== Kdm5b CRISPR knockout pool versus wild-type immortalized mouse microglial (IMG) cells ==

KDM5B is a histone demethylase that removes methyl groups from lysine 4 of histone H3, a mark of active promoters, so its loss can change which genes are expressed. Kdm5b was disrupted by CRISPR editing in the immortalized adult mouse microglial line IMG. The edited cells were kept as a pool, not a single clone, and compared with wild-type IMG cells under untreated culture conditions.

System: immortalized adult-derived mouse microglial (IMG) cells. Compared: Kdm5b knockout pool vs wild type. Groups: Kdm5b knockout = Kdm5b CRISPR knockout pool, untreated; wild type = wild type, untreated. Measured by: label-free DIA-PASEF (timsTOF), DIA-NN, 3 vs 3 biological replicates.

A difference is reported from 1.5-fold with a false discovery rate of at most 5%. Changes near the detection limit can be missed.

Of 8137 proteins compared, 58 were higher and 77 lower in “Kdm5b knockout” than in “wild type”.

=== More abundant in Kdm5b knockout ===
Card11 (Caspase recruitment domain-containing protein 11) [Q8CIS0]: 7.9x, 3/3 agree
Tdrd6 (Tudor domain-containing protein 6) [P61407]: 6.5x, 2/2 agree
Avil (Advillin) [O88398]: 3.1x, 3/3 agree
Eya4 (Protein phosphatase EYA4) [Q9Z191]: 3x, 3/3 agree
Serpinb1a (Leukocyte elastase inhibitor A) [Q9D154]: 2.8x, 3/3 agree
Tmem40 (Transmembrane protein 40) [Q4FJU9]: 2.7x, 3/3 agree
Slc7a11 (Cystine/glutamate transporter) [Q9WTR6]: 2.7x, 3/3 agree
Pir (Pirin) [Q9D711]: 2.5x, 3/3 agree
Serpinb6b (NK13) [O08804]: 2.5x, 3/3 agree
Slc44a1 (Choline transporter-like protein 1) [Q6X893]: 2.3x, 3/3 agree
Prkca (Protein kinase C alpha type) [P20444]: 2.3x, 3/3 agree
Rragb (Ras-related GTP-binding protein B) [Q6NTA4]: 2.2x, 3/3 agree
Acss1 (Acetyl-coenzyme A synthetase 2-like, mitochondrial) [Q99NB1]: 2.1x, 3/3 agree
Arsg (Arylsulfatase G) [Q3TYD4]: 2.1x, 3/3 agree
Asb10 (Ankyrin repeat and SOCS box protein 10) [Q91ZT7]: 2.1x, 3/3 agree
Myo1d (Unconventional myosin-Id) [Q5SYD0]: 2.1x, 3/3 agree
Gnat2 (Guanine nucleotide-binding protein G(t) subunit alpha-2) [P50149]: 2x, 3/3 agree
Il16 (Pro-interleukin-16) [O54824]: 2x, 3/3 agree
Rrad (GTP-binding protein RAD) [O88667]: 2x, 3/3 agree
Rrm2 (Ribonucleoside-diphosphate reductase subunit M2) [P11157]: 1.9x, 3/3 agree
Filip1 (Filamin-A-interacting protein 1) [Q9CS72]: 1.9x, 3/3 agree
Inpp4b (Type II inositol 3,4-bisphosphate 4-phosphatase) [Q6P1Y8]: 1.9x, 3/3 agree
Clspn (Claspin) [Q80YR7]: 1.9x, 3/3 agree
Cnrip1 (CB1 cannabinoid receptor-interacting protein 1) [Q5M8N0]: 1.9x, 3/3 agree
Fcgr2 (Low affinity immunoglobulin gamma Fc region receptor II) [P08101]: 1.9x, 3/3 agree
Fabp3 (Fatty acid-binding protein, heart) [P11404]: 1.9x, 3/3 agree
Gmnn (Geminin) [O88513]: 1.8x, 3/3 agree
Wee1 (Wee1-like protein kinase) [P47810]: 1.8x, 3/3 agree
Grtp1 (Growth hormone-regulated TBC protein 1) [Q9D3N8]: 1.8x, 3/3 agree
Hvcn1 (Voltage-gated hydrogen channel 1) [Q3U2S8]: 1.8x, 3/3 agree
Plau (Urokinase-type plasminogen activator) [P06869]: 1.8x, 3/3 agree
Cd5 (T-cell surface glycoprotein CD5) [P13379]: 1.8x, 3/3 agree
Tk1 (Thymidine kinase, cytosolic) [P04184]: 1.8x, 3/3 agree
Slbp (Histone RNA hairpin-binding protein) [P97440]: 1.8x, 3/3 agree
Rab3il1 (Guanine nucleotide exchange factor for Rab-3A) [Q8VDV3]: 1.7x, 3/3 agree
Hpse (Heparanase) [Q6YGZ1]: 1.7x, 3/3 agree
Pclaf (PCNA-associated factor) [Q9CQX4]: 1.7x, 3/3 agree
Pol (Retrovirus-related Pol polyprotein) [P10400]: 1.7x, 3/3 agree
Cst7 (Cystatin-F) [O89098]: 1.7x, 3/3 agree
Dock9 (Dedicator of cytokinesis protein 9) [Q8BIK4]: 1.7x, 3/3 agree
Aldh1l2 (Mitochondrial 10-formyltetrahydrofolate dehydrogenase) [Q8K009]: 1.6x, 3/3 agree
Abcb1a (ATP-dependent translocase ABCB1) [P21447]: 1.6x, 3/3 agree
Helq (Helicase POLQ-like) [Q2VPA6]: 1.6x, 3/3 agree
Nedd4 (E3 ubiquitin-protein ligase NEDD4) [P46935]: 1.6x, 3/3 agree
Creb5 (Cyclic AMP-responsive element-binding protein 5) [Q8K1L0]: 1.6x, 3/3 agree
Mettl26 (Methyltransferase-like 26) [Q9DCS2]: 1.6x, 3/3 agree
Slc16a6 (Monocarboxylate transporter 7) [B1AT66]: 1.5x, 3/3 agree
Sfmbt2 (Scm-like with four MBT domains protein 2) [Q5DTW2]: 1.5x, 3/3 agree
Rasa2 (Ras GTPase-activating protein 2) [P58069]: 1.5x, 3/3 agree
Lsp1 (Lymphocyte-specific protein 1) [P19973]: 1.5x, 3/3 agree
Skp2 (S-phase kinase-associated protein 2) [Q9Z0Z3]: 1.5x, 3/3 agree
Clec10a (C-type lectin domain family 10 member A) [P49300]: 1.5x, 3/3 agree
Dst (Dystonin) [Q91ZU6]: 1.5x, 3/3 agree
F10 (Coagulation factor X) [O88947]: 1.5x, 3/3 agree
Sorl1 (Sortilin-related receptor) [O88307]: 1.5x, 3/3 agree
S100a1 (Protein S100-A1) [P56565]: 1.5x, 3/3 agree
Ikbke (Inhibitor of nuclear factor kappa-B kinase subunit epsilon) [Q9R0T8]: 1.5x, 3/3 agree
Rgl1 (Ral guanine nucleotide dissociation stimulator-like 1) [Q60695]: 1.5x, 3/3 agree

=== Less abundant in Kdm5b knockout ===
Lrrc58 (Leucine-rich repeat-containing protein 58) [Q3UGP9]: 5.6x, 3/3 agree
Lgals3bp (Galectin-3-binding protein) [Q07797]: 3.5x, 3/3 agree
Npl (N-acetylneuraminate lyase) [Q9DCJ9]: 3x, 2/2 agree
Cmpk2 (UMP-CMP kinase 2, mitochondrial) [Q3U5Q7]: 3x, 3/3 agree
Enpp4 (Bis(5'-adenosyl)-triphosphatase enpp4) [Q8BTJ4]: 2.9x, 3/3 agree
C1qc (Complement C1q subcomponent subunit C) [Q02105]: 2.8x, 2/2 agree
C1qb (Complement C1q subcomponent subunit B) [P14106]: 2.7x, 3/3 agree
Flnc (Filamin-C) [Q8VHX6]: 2.5x, 3/3 agree
Marcks (Myristoylated alanine-rich C-kinase substrate) [P26645]: 2.5x, 3/3 agree
Cbr1 (Carbonyl reductase [NADPH] 1) [P48758]: 2.5x, 3/3 agree
Epb41l1 (Band 4.1-like protein 1) [Q9Z2H5]: 2.4x, 3/3 agree
Ppic (Peptidyl-prolyl cis-trans isomerase C) [P30412]: 2.3x, 3/3 agree
Ripk3 (Receptor-interacting serine/threonine-protein kinase 3) [Q9QZL0]: 2.3x, 3/3 agree
Ndrg4 (Protein NDRG4) [Q8BTG7]: 2.3x, 3/3 agree
Aif1 (Allograft inflammatory factor 1) [O70200]: 2.3x, 3/3 agree
C5ar1 (C5a anaphylatoxin chemotactic receptor 1) [P30993]: 2.3x, 3/3 agree
Src (Proto-oncogene tyrosine-protein kinase Src) [P05480]: 2.3x, 3/3 agree
Igf2bp3 (Insulin-like growth factor 2 mRNA-binding protein 3) [Q9CPN8]: 2.2x, 3/3 agree
Igf2bp2 (Insulin-like growth factor 2 mRNA-binding protein 2) [Q5SF07]: 2.2x, 3/3 agree
Ifitm3 (Interferon-induced transmembrane protein 3) [Q9CQW9]: 2.1x, 3/3 agree
Smpdl3a (Cyclic GMP-AMP phosphodiesterase SMPDL3A) [P70158]: 2.1x, 3/3 agree
Cpe (Carboxypeptidase E) [Q00493]: 2x, 3/3 agree
Uchl1 (Ubiquitin carboxyl-terminal hydrolase isozyme L1) [Q9R0P9]: 2x, 3/3 agree
Cd36 (Platelet glycoprotein 4) [Q08857]: 2x, 3/3 agree
Sp100 (Nuclear autoantigen Sp-100) [O35892]: 2x, 3/3 agree
Myh10 (Myosin-10) [Q61879]: 1.9x, 3/3 agree
Mrc1 (Macrophage mannose receptor 1) [Q61830]: 1.9x, 3/3 agree
Pafah1b3 (Platelet-activating factor acetylhydrolase IB subunit alpha1) [Q61205]: 1.9x, 3/3 agree
Kdm5b (Lysine-specific demethylase 5B) [Q80Y84]: 1.9x, 3/3 agree
Lmtk2 (Serine/threonine-protein kinase LMTK2) [Q3TYD6]: 1.9x, 3/3 agree
Cep72 (Centrosomal protein of 72 kDa) [Q9D3R3]: 1.9x, 3/3 agree
Spp1 (Osteopontin) [P10923]: 1.9x, 3/3 agree
Oas3 (2'-5'-oligoadenylate synthase 3) [Q8VI93]: 1.9x, 3/3 agree
Msr1 (Macrophage scavenger receptor types I and II) [P30204]: 1.8x, 3/3 agree
Isg15 (Ubiquitin-like protein ISG15) [Q64339]: 1.8x, 3/3 agree
Ctsh (Pro-cathepsin H) [P49935]: 1.8x, 3/3 agree
H1-1 (Histone H1.1) [P43275]: 1.8x, 3/3 agree
Capn2 (Calpain-2 catalytic subunit) [O08529]: 1.8x, 3/3 agree
Igf2r (Cation-independent mannose-6-phosphate receptor) [Q07113]: 1.8x, 3/3 agree
Myo1b (Unconventional myosin-Ib) [P46735]: 1.8x, 3/3 agree
Numbl (Numb-like protein) [O08919]: 1.7x, 3/3 agree
Mical2 ([F-actin]-monooxygenase MICAL2) [Q8BML1]: 1.7x, 3/3 agree
Tspan7 (Tetraspanin-7) [Q62283]: 1.7x, 3/3 agree
Phf19 (PHD finger protein 19) [Q9CXG9]: 1.7x, 3/3 agree
Tubb2a (Tubulin beta-2A chain) [Q7TMM9]: 1.7x, 3/3 agree
Myl1/Myl3 (Myosin light chain 1/3, skeletal muscle isoform) [P05977]: 1.7x, 3/3 agree
Hebp1 (Heme-binding protein 1) [Q9R257]: 1.7x, 3/3 agree
Csta2 (2010005H15Rik protein) [Q9D8D6]: 1.7x, 3/3 agree
Pirb (Paired immunoglobulin-like receptor B) [P97484]: 1.7x, 3/3 agree
Aldh1b1 (Aldehyde dehydrogenase X, mitochondrial) [Q9CZS1]: 1.7x, 3/3 agree
Ece1 (Endothelin-converting enzyme 1) [Q4PZA2]: 1.7x, 3/3 agree
Zfp729b (AA987161 protein) [Q80VN4]: 1.6x, 3/3 agree
Zc2hc1a (Zinc finger C2HC domain-containing protein 1A) [Q8BJH1]: 1.6x, 3/3 agree
Acot1 (Acyl-coenzyme A thioesterase 1) [O55137]: 1.6x, 3/3 agree
Arsb (Arylsulfatase B) [P50429]: 1.6x, 3/3 agree
F13a1 (Coagulation factor XIII A chain) [Q8BH61]: 1.6x, 3/3 agree
Flrt2 (Leucine-rich repeat transmembrane protein FLRT2) [Q8BLU0]: 1.6x, 3/3 agree
Ctsk (Cathepsin K) [P55097]: 1.6x, 3/3 agree
Lyz2 (Lysozyme C-2) [P08905]: 1.6x, 3/3 agree
Bdh1 (D-beta-hydroxybutyrate dehydrogenase, mitochondrial) [Q80XN0]: 1.6x, 3/3 agree
Sec14l1 (SEC14-like protein 1) [A8Y5H7]: 1.6x, 3/3 agree
Mfge8 (Lactadherin) [P21956]: 1.6x, 3/3 agree
Ifitm2 (Interferon-induced transmembrane protein 2) [Q99J93]: 1.6x, 3/3 agree
Tubb2b (Tubulin beta-2B chain) [Q9CWF2]: 1.6x, 3/3 agree
Dusp9 (Dual specificity protein phosphatase) [Q7TNL7]: 1.6x, 3/3 agree
Ada (Adenosine deaminase) [P03958]: 1.5x, 3/3 agree
Cd300ld3 (CMRF35-like molecule 3) [Q6SJQ5]: 1.5x, 3/3 agree
Tesk1 (Dual specificity testis-specific protein kinase 1) [O70146]: 1.5x, 3/3 agree
Afdn (Afadin) [Q9QZQ1]: 1.5x, 3/3 agree
Opcml (Opioid-binding protein/cell adhesion molecule-like) [G5E8G3]: 1.5x, 3/3 agree
Casp7 (Caspase-7) [P97864]: 1.5x, 3/3 agree
Lrrc25 (Leucine-rich repeat-containing protein 25) [Q8K1T1]: 1.5x, 3/3 agree
Ndrg2 (Protein NDRG2) [Q9QYG0]: 1.5x, 3/3 agree
Crybg1 (Crystallin beta-gamma domain-containing 1) [A0A0G2JG52]: 1.5x, 3/3 agree
Slc15a3 (Solute carrier family 15 member 3) [Q8BPX9]: 1.5x, 3/3 agree
Irf5 (Interferon regulatory factor 5) [P56477]: 1.5x, 3/3 agree
Nsd1 (Histone-lysine N-methyltransferase, H3 lysine-36 specific) [O88491]: 1.5x, 3/3 agree

KDM5B itself is only about halved, consistent with a mixed pool of edited cells rather than a complete knockout. Several interferon-stimulated proteins (Cmpk2, galectin-3-binding protein, Ifitm3, Sp100) and complement C1q subunits are lower in the knockout pool, as is the microglial marker Aif1 (Iba1). Card11 and Tdrd6 are among the strongest increases.